Proteins in the venom of the Amazonian scorpion Tityus metuendus

Venom was taken by mild electrical stimulation from adult Tityus metuendus scorpions collected near Manaus in the Brazilian Amazon, a buthid species involved in human stings in the region. The venom was digested with several proteases under limited conditions (multi-enzymatic limited digestion, MELD) to produce overlapping peptides, which were then analysed by LC-MS/MS. Few T. metuendus sequences are in public databases, so proteins were identified mainly by matching to sequences from the closely related Tityus obscurus.

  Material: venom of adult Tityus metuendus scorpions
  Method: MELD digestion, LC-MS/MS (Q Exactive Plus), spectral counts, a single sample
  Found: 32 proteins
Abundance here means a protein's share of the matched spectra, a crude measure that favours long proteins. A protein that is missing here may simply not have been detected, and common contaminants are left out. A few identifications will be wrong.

1. A0A1D3IY23, Peptide ToAcP — 27%
2. P0DQU4, Probable bradykinin-potentiating peptide — 14%
3. A0A1E1WVT4, Putative metalloproteinase — 4.6%
4. A0A1E1WW23, Putative metalloproteinase — 4.4%
5. P60212, Alpha-toxin To2 — 3.6%
6. A0A1E1WVY9, Putative cysteine-rich protein — 3.4%
7. A0A1E1WVL0, Ectonucleotide pyrophosphatase/phosphodiesterase — 3.2%
8. A0A1E1WVX8, Putative metalloproteinase — 3%
9. A0A1E1WVU0, Putative potassium channel toxin — 2.8%
10. A0A1E1WVV1, Putative cysteine-rich protein — 2.4%
11. A0A1E1WVW9, Putative metalloproteinase — 2.4%
12. A0A1E1WVV2, Putative metalloproteinase — 2%
13. A0A1E1WVX4, Putative metalloproteinase — 1.8%
14. P60214, Beta-mammal/insect toxin To1 — 1.8%
15. A0A1E1WVN8, Venom protein — 1.8%
16. A0A1E1WWJ0, Putative metalloproteinase — 1.6%
17. A0A1E1WVW3, Putative metalloproteinase — 1.6%
18. A0A1E1WVX3, Putative metalloproteinase — 1.4%
19. A0A1E1WVV4, Putative potassium channel toxin — 1.4%
20. A0A1E1WVL9, Alpha-amylase — 1.4%
21. A0A1E1WWE3, Putative sodium channel toxin — 1.4%
22. P60213, Toxin To3 — 1.4%
23. A0A1E1WWG5, Hyaluronidase — 1.4%
24. A0A1E1WW02, Putative metalloproteinase — 1.2%
25. P84693, Toxin To5 — 1.2%
26. A0A1E1WVM2, Corticotropin-releasing factor domain-containing protein — 1.2%
27. A0A1E1WVQ8, peptidylglycine monooxygenase — 0.99%
28. A0A1E1WVX7, Putative metalloproteinase — 0.99%
29. A0A1E1WVS9, Putative serine proteinase chymotrypsin-like protein — 0.79%
30. A0A1E1WWK1, Putative sodium channel toxin — 0.79%
31. H1ZZI3, Toxin To14 — 0.79%
32. A0A1E1WVW8, Putative metalloproteinase — 0.6%

Most names belong to Tityus obscurus homologues rather than confirmed T. metuendus sequences, so each identification stands for a related protein family. The list is led by small peptides, ToAcP and a bradykinin-potentiating peptide, followed by many distinct putative metalloproteinases, an ectonucleotide pyrophosphatase/phosphodiesterase, sodium-channel toxins (To1, To2, To3) and putative potassium-channel toxins. Hyaluronidase, a spreading factor, and a peptidylglycine monooxygenase that amidates peptides appear further down. Values are each protein's share of the assigned spectra in a single run, not absolute amounts.